# Mitochondria-rich versus endo-lysosomal extracellular-vesicle fractions from Alzheimer's disease human brain (1 to 163 of 1307)

Extracellular vesicles from postmortem Alzheimer's disease brain were separated by density. Fraction 7, a dense fraction rich in mitochondrial proteins, is compared with fraction 4, which is enriched in endo-lysosomal proteins. The mitochondrial fraction resembles recently described mitovesicles, small vesicles derived from mitochondria that are released into the brain extracellular space.

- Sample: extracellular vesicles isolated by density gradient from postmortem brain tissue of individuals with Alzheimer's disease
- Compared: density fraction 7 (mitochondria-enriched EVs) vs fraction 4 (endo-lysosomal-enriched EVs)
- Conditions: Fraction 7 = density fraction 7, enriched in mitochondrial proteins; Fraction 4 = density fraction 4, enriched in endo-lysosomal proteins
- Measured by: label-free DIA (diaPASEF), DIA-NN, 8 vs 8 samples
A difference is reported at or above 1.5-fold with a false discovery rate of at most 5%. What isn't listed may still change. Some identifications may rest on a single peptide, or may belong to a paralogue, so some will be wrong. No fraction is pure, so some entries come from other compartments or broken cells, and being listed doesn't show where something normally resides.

Of 4720 proteins compared, 738 were higher and 569 lower in “Fraction 7” than in “Fraction 4”.

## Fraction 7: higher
- HKDC1 – Hexokinase HKDC1 [Q2TB90]  20x, 3/3 agree
- SUCLG1 – Succinate--CoA ligase [ADP/GDP-forming] subunit alpha, mitochondrial [P53597]  19x, 7/7 agree
- ATP5PD – ATP synthase peripheral stalk subunit d, mitochondrial [O75947]  18x, 8/8 agree
- LONP1 – Lon protease homolog, mitochondrial [P36776]  18x, 5/5 agree
- ATAD3A – ATPase family AAA domain-containing protein 3A [Q9NVI7]  17x, 2/2 agree
- NDUFA6 – NADH dehydrogenase [ubiquinone] 1 alpha subcomplex subunit 6 [P56556]  15x, 8/8 agree
- MT-ND2 – NADH-ubiquinone oxidoreductase chain 2 [P03891]  15x, 8/8 agree
- NDUFB11 – NADH dehydrogenase [ubiquinone] 1 beta subcomplex subunit 11, mitochondrial [Q9NX14]  14x, 2/2 agree
- NDUFS8 – NADH dehydrogenase [ubiquinone] iron-sulfur protein 8, mitochondrial [O00217]  14x, 8/8 agree
- PXMP2 – Peroxisomal membrane protein 2 [Q9NR77]  14x, 5/5 agree
- ATP5MJ – ATP synthase F(0) complex subunit j, mitochondrial [P56378]  14x, 8/8 agree
- NDUFB3 – NADH dehydrogenase [ubiquinone] 1 beta subcomplex subunit 3 [O43676]  13x, 8/8 agree
- TAMM41 – Phosphatidate cytidylyltransferase, mitochondrial [Q96BW9]  13x, 6/6 agree
- ATP5MG – ATP synthase F(0) complex subunit g, mitochondrial [O75964]  13x, 8/8 agree
- MT-ATP6 – ATP synthase F(0) complex subunit a [P00846]  13x, 8/8 agree
- MT-ND1 – NADH-ubiquinone oxidoreductase chain 1 [P03886]  13x, 8/8 agree
- ATP5ME – ATP synthase F(0) complex subunit e, mitochondrial [P56385]  13x, 8/8 agree
- ATP5MF – ATP synthase F(0) complex subunit f, mitochondrial [P56134]  13x, 8/8 agree
- APOO – MICOS complex subunit MIC26 [Q9BUR5]  13x, 7/7 agree
- DMAC2L – ATP synthase subunit s, mitochondrial [Q99766]  13x, 3/3 agree
- NDUFA2 – NADH dehydrogenase [ubiquinone] 1 alpha subcomplex subunit 2 [O43678]  13x, 8/8 agree
- VDAC3 – Non-selective voltage-gated ion channel VDAC3 [Q9Y277]  13x, 8/8 agree
- NDUFB10 – NADH dehydrogenase [ubiquinone] 1 beta subcomplex subunit 10 [O96000]  13x, 8/8 agree
- GLS – Glutaminase kidney isoform, mitochondrial [O94925]  12x, 8/8 agree
- ATP5PB – ATP synthase peripheral stalk subunit b, mitochondrial [P24539]  12x, 8/8 agree
- UQCRH – Cytochrome b-c1 complex subunit 6, mitochondrial [P07919]  12x, 7/7 agree
- ATP5MK – ATP synthase F(0) complex subunit k, mitochondrial [Q96IX5]  12x, 8/8 agree
- IMMT – MICOS complex subunit MIC60 [Q16891]  12x, 8/8 agree
- COX7A2 – Cytochrome c oxidase subunit 7A2, mitochondrial [P14406]  12x, 8/8 agree
- CYC1 – Cytochrome c1, heme protein, mitochondrial [P08574]  12x, 8/8 agree
- UQCRB – Cytochrome b-c1 complex subunit 7 [P14927]  12x, 8/8 agree
- NDUFAF4 – NADH dehydrogenase [ubiquinone] 1 alpha subcomplex assembly factor 4 [Q9P032]  11x, 6/6 agree
- NDUFS5 – NADH dehydrogenase [ubiquinone] iron-sulfur protein 5 [O43920]  11x, 8/8 agree
- NDUFB5 – NADH dehydrogenase [ubiquinone] 1 beta subcomplex subunit 5, mitochondrial [O43674]  11x, 6/6 agree
- NDUFA5 – NADH dehydrogenase [ubiquinone] 1 alpha subcomplex subunit 5 [Q16718]  11x, 8/8 agree
- TMEM126B – Complex I assembly factor TMEM126B, mitochondrial [Q8IUX1]  11x, 2/2 agree
- FAM162A – Protein FAM162A [Q96A26]  11x, 8/8 agree
- TIMM44 – Mitochondrial import inner membrane translocase subunit TIM44 [O43615]  10x, 2/2 agree
- NDUFA9 – NADH dehydrogenase [ubiquinone] 1 alpha subcomplex subunit 9, mitochondrial [Q16795]  10x, 8/8 agree
- NDUFV2 – NADH dehydrogenase [ubiquinone] flavoprotein 2, mitochondrial [P19404]  10x, 8/8 agree
- VDAC2 – Non-selective voltage-gated ion channel VDAC2 [P45880]  10x, 8/8 agree
- NDUFA13 – NADH dehydrogenase [ubiquinone] 1 alpha subcomplex subunit 13 [Q9P0J0]  10x, 8/8 agree
- NDUFB6 – NADH dehydrogenase [ubiquinone] 1 beta subcomplex subunit 6 [O95139]  10x, 8/8 agree
- SLC25A22 – Mitochondrial glutamate carrier 1 [Q9H936]  10x, 8/8 agree
- TUFM – Elongation factor Tu, mitochondrial [P49411]  10x, 8/8 agree
- MCU – Calcium uniporter protein, mitochondrial [Q8NE86]  9.9x, 7/7 agree
- SUCLA2 – Succinate--CoA ligase [ADP-forming] subunit beta, mitochondrial [Q9P2R7]  9.9x, 7/7 agree
- TIMM50 – Mitochondrial import inner membrane translocase subunit TIM50 [Q3ZCQ8]  9.8x, 6/6 agree
- MCUR1 – Mitochondrial calcium uniporter regulator 1 [Q96AQ8]  9.8x, 4/4 agree
- SFXN3 – Sideroflexin-3 [Q9BWM7]  9.7x, 8/8 agree
- NDUFS7 – NADH dehydrogenase [ubiquinone] iron-sulfur protein 7, mitochondrial [O75251]  9.7x, 8/8 agree
- TMEM65 – Transmembrane protein 65 [Q6PI78]  9.7x, 8/8 agree
- NDUFS1 – NADH-ubiquinone oxidoreductase 75 kDa subunit, mitochondrial [P28331]  9.6x, 8/8 agree
- UQCRC1 – Cytochrome b-c1 complex subunit 1, mitochondrial [P31930]  9.6x, 8/8 agree
- GPD2 – Glycerol-3-phosphate dehydrogenase, mitochondrial [P43304]  9.5x, 8/8 agree
- MT-CO2 – Cytochrome c oxidase subunit 2 [P00403]  9.5x, 8/8 agree
- SAMM50 – Sorting and assembly machinery component 50 homolog [Q9Y512]  9.5x, 8/8 agree
- NDUFA11 – NADH dehydrogenase [ubiquinone] 1 alpha subcomplex subunit 11 [Q86Y39]  9.5x, 8/8 agree
- SUPV3L1 – ATP-dependent RNA helicase SUPV3L1, mitochondrial [Q8IYB8]  9.5x, 3/3 agree
- NDUFS3 – NADH dehydrogenase [ubiquinone] iron-sulfur protein 3, mitochondrial [O75489]  9.4x, 8/8 agree
- MT-ND3 – NADH-ubiquinone oxidoreductase chain 3 [P03897]  9.4x, 4/4 agree
- UQCR11 – Cytochrome b-c1 complex subunit 10 [O14957]  9.4x, 8/8 agree
- VDAC1 – Non-selective voltage-gated ion channel VDAC1 [P21796]  9.4x, 8/8 agree
- NDUFB9 – NADH dehydrogenase [ubiquinone] 1 beta subcomplex subunit 9 [Q9Y6M9]  9.4x, 8/8 agree
- SFXN1 – Sideroflexin-1 [Q9H9B4]  9.3x, 8/8 agree
- ATP5F1E/ATP5F1EP2 – ATP synthase F(1) complex subunit epsilon, mitochondrial [P56381]  9.2x, 6/6 agree

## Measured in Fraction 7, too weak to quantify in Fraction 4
- ATAD3B/ATAD3A – ATPase family AAA domain-containing protein 3B [Q5T9A4]  8/8 replicates
- TIMM29 – Mitochondrial import inner membrane translocase subunit Tim29 [Q9BSF4]  8/8 replicates
- TSFM – Elongation factor Ts, mitochondrial [P43897]  8/8 replicates
- NDUFA3 – NADH dehydrogenase [ubiquinone] 1 alpha subcomplex subunit 3 [O95167]  8/8 replicates
- TIMM21 – Mitochondrial import inner membrane translocase subunit Tim21 [Q9BVV7]  8/8 replicates
- COQ10B – Coenzyme Q-binding protein COQ10 homolog B, mitochondrial [Q9H8M1]  8/8 replicates
- ATP5PF – ATP synthase peripheral stalk subunit F6, mitochondrial [P18859]  8/8 replicates
- PCK2 – Phosphoenolpyruvate carboxykinase [GTP], mitochondrial [Q16822]  8/8 replicates
- SCO1 – Protein SCO1 homolog, mitochondrial [O75880]  7/8 replicates
- PDPR – Pyruvate dehydrogenase phosphatase regulatory subunit, mitochondrial [Q8NCN5]  7/8 replicates
- FOXRED2 – FAD-dependent oxidoreductase domain-containing protein 2 [Q8IWF2]  7/8 replicates
- MRPS18B – Small ribosomal subunit protein mS40 [Q9Y676]  7/8 replicates
- C3orf33 – Protein C3orf33 [Q6P1S2]  8/8 replicates
- MRPS9 – Small ribosomal subunit protein uS9m [P82933]  8/8 replicates
- TIMMDC1 – Complex I assembly factor TIMMDC1, mitochondrial [Q9NPL8]  8/8 replicates
- PNPT1 – Polyribonucleotide nucleotidyltransferase 1, mitochondrial [Q8TCS8]  8/8 replicates
- AMT – Aminomethyltransferase, mitochondrial [P48728]  7/8 replicates
- PDK1 – [Pyruvate dehydrogenase (acetyl-transferring)] kinase isozyme 1, mitochondrial [Q15118]  7/8 replicates
- BCKDHB – 2-oxoisovalerate dehydrogenase subunit beta, mitochondrial [P21953]  8/8 replicates
- GLS2 – Glutaminase liver isoform, mitochondrial [Q9UI32]  8/8 replicates
- COX7C – Cytochrome c oxidase subunit 7C, mitochondrial [P15954]  7/8 replicates
- MRPL15 – Large ribosomal subunit protein uL15m [Q9P015]  8/8 replicates
- PARS2 – Probable proline--tRNA ligase, mitochondrial [Q7L3T8]  8/8 replicates
- NDUFAF5 – Arginine-hydroxylase NDUFAF5, mitochondrial [Q5TEU4]  8/8 replicates
- DNAJC30 – DnaJ homolog subfamily C member 30, mitochondrial [Q96LL9]  8/8 replicates
- SLC25A21 – Mitochondrial 2-oxodicarboxylate carrier [Q9BQT8]  7/8 replicates
- MRPL46 – Large ribosomal subunit protein mL46 [Q9H2W6]  7/8 replicates
- ELMOD2 – ELMO domain-containing protein 2 [Q8IZ81]  7/8 replicates
- MRPS17 – Small ribosomal subunit protein uS17m [Q9Y2R5]  7/8 replicates
- COA1 – Cytochrome c oxidase assembly factor 1 homolog [Q9GZY4]  8/8 replicates
- MRPL44 – Large ribosomal subunit protein mL44 [Q9H9J2]  7/8 replicates
- MRPL1 – Large ribosomal subunit protein uL1m [Q9BYD6]  8/8 replicates

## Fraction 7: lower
- FCGR2B/FCGR2C – Low affinity immunoglobulin gamma Fc region receptor II-b [P31994]  12x, 2/2 agree
- TRIM68 – E3 ubiquitin-protein ligase TRIM68 [Q6AZZ1]  8.6x, 2/2 agree
- PVALB – Parvalbumin alpha [P20472]  8.2x, 2/2 agree
- NEDD8 – Ubiquitin-like protein NEDD8 [Q15843]  6.3x, 2/2 agree
- NRGN – Neurogranin [Q92686]  6.2x, 4/4 agree
- RGS19 – Regulator of G-protein signaling 19 [P49795]  6.1x, 2/2 agree
- ETFRF1 – Electron transfer flavoprotein regulatory factor 1 [Q6IPR1]  5.5x, 5/6 agree
- MRC2 – C-type mannose receptor 2 [Q9UBG0]  5.4x, 5/5 agree
- CD46 – Membrane cofactor protein [P15529]  5x, 2/2 agree
- PCSK1 – Neuroendocrine convertase 1 [P29120]  4.8x, 3/3 agree
- WIPF3 – WAS/WASL-interacting protein family member 3 [A6NGB9]  4.8x, 3/3 agree
- PEAK1 – Inactive tyrosine-protein kinase PEAK1 [Q9H792]  4.7x, 7/7 agree
- NHERF1 – Na(+)/H(+) exchange regulatory cofactor NHE-RF1 [O14745]  4.7x, 8/8 agree
- TP53I11 – Tumor protein p53-inducible protein 11 [O14683]  4.5x, 2/2 agree
- TDRD3 – Tudor domain-containing protein 3 [Q9H7E2]  4.4x, 6/6 agree
- NHERF2 – Na(+)/H(+) exchange regulatory cofactor NHE-RF2 [Q15599]  4.4x, 8/8 agree
- NRXN2/NRXN1 – Neurexin-2-beta [P58401]  4.3x, 7/8 agree
- NUCKS1 – Nuclear ubiquitous casein and cyclin-dependent kinase substrate 1 [Q9H1E3]  4.3x, 4/4 agree
- S100A10 – Protein S100-A10 [P60903]  4x, 8/8 agree
- SNCA/SNCB – Alpha-synuclein [P37840]  3.9x, 8/8 agree
- CDC42SE2 – CDC42 small effector protein 2 [Q9NRR3]  3.9x, 6/6 agree
- FXYD7 – FXYD domain-containing ion transport regulator 7 [P58549]  3.7x, 7/7 agree
- MT1F – Metallothionein-1F [P04733]  3.7x, 8/8 agree
- GAP43 – Neuromodulin [P17677]  3.6x, 7/8 agree
- FAM171A2 – Protein FAM171A2 [A8MVW0]  3.5x, 6/6 agree
- GPRIN1 – G protein-regulated inducer of neurite outgrowth 1 [Q7Z2K8]  3.5x, 4/4 agree
- SERPINB8/SERPINB9 – Serpin B8 [P50452]  3.5x, 5/6 agree
- MIF – Macrophage migration inhibitory factor [P14174]  3.4x, 8/8 agree
- SCG2 – Secretogranin-2 [P13521]  3.3x, 8/8 agree
- RAB8A – Ras-related protein Rab-8A [P61006]  3.3x, 8/8 agree
- USP22 – Ubiquitin carboxyl-terminal hydrolase 22 [Q9UPT9]  3.3x, 5/5 agree
- HINT1 – Adenosine 5'-monophosphoramidase HINT1 [P49773]  3.3x, 8/8 agree
- CCK – Cholecystokinin [P06307]  3.3x, 2/2 agree
- FCGRT – IgG receptor FcRn large subunit p51 [P55899]  3.3x, 8/8 agree
- RFTN2 – Raftlin-2 [Q52LD8]  3.3x, 8/8 agree
- GLRX – Glutaredoxin-1 [P35754]  3.2x, 4/5 agree
- KRAS – GTPase KRas [P01116]  3.2x, 8/8 agree
- SNCB – Beta-synuclein [Q16143]  3.1x, 7/8 agree
- MAP6 – Microtubule-associated protein 6 [Q96JE9]  3.1x, 8/8 agree
- SNCG – Gamma-synuclein [O76070]  3.1x, 8/8 agree
- SLC27A2 – Long-chain fatty acid transport protein 2 [O14975]  3.1x, 3/3 agree
- ADAMTS2 – A disintegrin and metalloproteinase with thrombospondin motifs 2 [O95450]  3.1x, 4/5 agree
- CD34 – Hematopoietic progenitor cell antigen CD34 [P28906]  3.1x, 7/7 agree
- PLPPR4 – Phospholipid phosphatase-related protein type 4 [Q7Z2D5]  3x, 5/5 agree
- DYSF/MYOF – Dysferlin [O75923]  3x, 5/5 agree
- PGK2 – Phosphoglycerate kinase 2 [P07205]  3x, 5/5 agree
- EIF4B – Eukaryotic translation initiation factor 4B [P23588]  3x, 5/6 agree
- PIN4 – Peptidyl-prolyl cis-trans isomerase NIMA-interacting 4 [Q9Y237]  3x, 5/5 agree
- NPTX1 – Neuronal pentraxin-1 [Q15818]  2.9x, 8/8 agree
- CD14 – Monocyte differentiation antigen CD14 [P08571]  2.9x, 7/7 agree
- CLIP3 – CAP-Gly domain-containing linker protein 3 [Q96DZ5]  2.9x, 4/4 agree
- RAB2B – Ras-related protein Rab-2B [Q8WUD1]  2.9x, 8/8 agree
- ITGA2B – Integrin alpha-IIb [P08514]  2.9x, 6/6 agree
- TMEM63C – Osmosensitive cation channel TMEM63C [Q9P1W3]  2.9x, 8/8 agree
- MARCKS – Myristoylated alanine-rich C-kinase substrate [P29966]  2.9x, 8/8 agree
- CSPG5 – Chondroitin sulfate proteoglycan 5 [O95196]  2.9x, 8/8 agree
- COL4A1/COL4A5 – Collagen alpha-1(IV) chain [P02462]  2.8x, 4/4 agree
- MARCKSL1 – MARCKS-related protein [P49006]  2.8x, 7/8 agree
- DTD1 – D-aminoacyl-tRNA deacylase 1 [Q8TEA8]  2.8x, 8/8 agree
- TYK2 – Non-receptor tyrosine-protein kinase TYK2 [P29597]  2.8x, 4/4 agree
- SPTA1 – Spectrin alpha chain, erythrocytic 1 [P02549]  2.8x, 2/2 agree
- TTR – Transthyretin [P02766]  2.8x, 5/5 agree
- SNRPD2 – Small nuclear ribonucleoprotein Sm D2 [P62316]  2.7x, 5/5 agree
- IFITM3 – Interferon-induced transmembrane protein 3 [Q01628]  2.7x, 7/7 agree
- IGFBP5 – Insulin-like growth factor-binding protein 5 [P24593]  2.7x, 6/6 agree

Fraction 7 is strongly enriched in respiratory chain and ATP synthase subunits, MICOS components, inner-membrane import machinery and mitochondrial ribosomal proteins. Lower are cytosolic and synaptic neuronal proteins such as neurogranin, alpha-synuclein, GAP43, parvalbumin and amphiphysin. Dense fractions from postmortem tissue may also carry mitochondrial fragments released during processing.